# CELE_F18A1.7 (Chondroitin proteoglycan 4 domain-containing protein) in Caenorhabditis elegans [Q19536]

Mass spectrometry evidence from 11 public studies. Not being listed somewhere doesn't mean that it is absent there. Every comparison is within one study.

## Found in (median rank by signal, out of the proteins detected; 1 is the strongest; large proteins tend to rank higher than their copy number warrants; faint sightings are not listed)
• whole body [#1300 of 5100 (3 studies, 760 to 2200)]
• whole animal [#1800 of 5500 (2 studies, 1500 to 2100)]
• whole organism [#2000 of 5100 (3 studies, 1300 to 3000)]
• young adult [#2600 of 5400 (1 study)]

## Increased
• day 6 vs day 0, wild type, in insoluble protein aggregates from Caenorhabditis elegans: 7.4× (n=3)
• day 5 vs day 1 of adulthood, wild type, in whole adult C. elegans worms: 2.4× (n=4)
• day 15 vs day 1 of adulthood, wild type, in whole adult C. elegans worms: 2.2× (n=4)
• adult day 12 vs adult day 2, both control RNAi, in whole adult Caenorhabditis elegans worms fed E. coli HT115: 1.6× (n=5)
• cisplatin (300 ug/ml, 6 h) vs untreated, in 1-day-old adult Caenorhabditis elegans wild-type worms: 1.7× (n=4)
• cisplatin (300 ug/ml, 6 h) vs untreated, in sek-1 mutants, in 1-day-old adult Caenorhabditis elegans sek-1 mutant worms: 2.3× (n=4)

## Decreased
• daf-2(e1370) vs wild type, both at day 15 of adulthood, in whole adult C. elegans worms: 1.9× (n=4)
• ncl-1 RNAi vs control RNAi at adult day 12, in whole adult Caenorhabditis elegans worms fed E. coli HT115: 1.6× (n=5)